== Liver diacylglycerols and ceramides after 8 weeks of a high-fructose trans-fat diet in male C57BL/6 mice ==

Male C57BL/6 mice were fed a high-fructose trans-fat diet or a control diet for 8 weeks, an early stage of this model of fatty liver disease. Liver lipids were Folch-extracted and a targeted panel of diacylglycerols, ceramides and hexosylceramides was measured by reversed-phase LC-MS. Diacylglycerols are intermediates of triglyceride synthesis, and ceramides are sphingolipids associated with hepatic insulin resistance.

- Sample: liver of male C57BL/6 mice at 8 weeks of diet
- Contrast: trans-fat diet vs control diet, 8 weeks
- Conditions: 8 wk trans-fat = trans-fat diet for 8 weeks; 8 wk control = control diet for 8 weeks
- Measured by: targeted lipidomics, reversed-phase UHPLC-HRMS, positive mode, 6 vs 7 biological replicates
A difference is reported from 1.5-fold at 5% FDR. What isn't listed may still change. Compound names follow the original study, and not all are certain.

Of 28 compounds compared, 19 were higher and 1 lower in “8 wk trans-fat” than in “8 wk control”.

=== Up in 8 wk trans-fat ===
DG 18:0_20:4: 6.5x, 6/6 agree; DG 16:0_18:1: 5.5x, 6/6 agree; DG 16:1_18:2: 4.3x, 6/6 agree; DG 16:0_16:1: 4x, 6/6 agree; DG 18:1_18:2: 3.9x, 6/6 agree; DG 16:1_16:1: 3.4x, 6/6 agree; DG 18:1_18:1: 3.2x, 6/6 agree; DG 18:1_20:4: 3.1x, 6/6 agree; Cer 18:1;O2/22:0: 2.9x, 6/6 agree; DG 16:1_22:6: 2.8x, 5/6 agree; DG 34:2: 2.6x, 6/6 agree; DG 16:0_18:0: 2.3x, 6/6 agree; Cer 18:1;O2/23:0: 2.2x, 6/6 agree.
Cer 18:1;O2/18:0: 2.2x, 6/6 agree; DG 18:1_22:6: 2.2x, 5/6 agree; Cer 18:1;O2/20:0: 2x, 5/6 agree; DG 16:0_22:6: 2x, 5/6 agree; Cer 18:1;O2/24:1: 1.9x, 6/6 agree; Cer 18:1;O2/24:0: 1.8x, 6/6 agree.

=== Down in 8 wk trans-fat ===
HexCer 18:1;O2/16:0: 1.7x, 6/6 agree.

The largest rises are in diacylglycerols such as DG 18:0_20:4 (6.5-fold) and DG 16:0_18:1 (5.5-fold). The ceramides listed rise about 1.8- to 2.9-fold, while HexCer 18:1;O2/16:0 falls. Because the diet is rich in fructose as well as trans fat, the changes reflect the whole diet.